Title: AZGP1 – Alpha-2-glycoprotein 1, zinc-binding, Equus caballus [A0A3Q2I8Y6]

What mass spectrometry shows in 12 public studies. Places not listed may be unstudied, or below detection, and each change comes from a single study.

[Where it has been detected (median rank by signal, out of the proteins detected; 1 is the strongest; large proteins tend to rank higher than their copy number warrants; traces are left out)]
- seminal plasma | rank 60 of 550 (1 study)
- synovial fluid | rank 64 of 170 (1 study)
- blood plasma | rank 61 of 110 (2 studies, 57 to 65)
- common digital extensor tendon | rank 420 of 3800 (1 study)
- peritoneal fluid | rank 70 of 100 (1 study)
- deep digital flexor tendon | rank 480 of 3900 (1 study)
- superficial digital flexor tendon | rank 620 of 4600 (1 study)
- left atrium | rank 800 of 3100 (3 studies, 680 to 1800)
- right atrium | rank 1300 of 3900 (2 studies, 710 to 1800)
- articular cartilage | rank 1200 of 3000 (1 study)
- left ventricle | rank 1500 of 3600 (2 studies, 1100 to 1900)
- right ventricle | rank 1800 of 4600 (1 study)
- endometrium | rank 1200 of 2000 (1 study)

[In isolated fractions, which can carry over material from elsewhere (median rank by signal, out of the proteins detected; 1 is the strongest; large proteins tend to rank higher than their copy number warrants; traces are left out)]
- blood plasma, depleted of abundant proteins | rank 51 of 930 (1 study)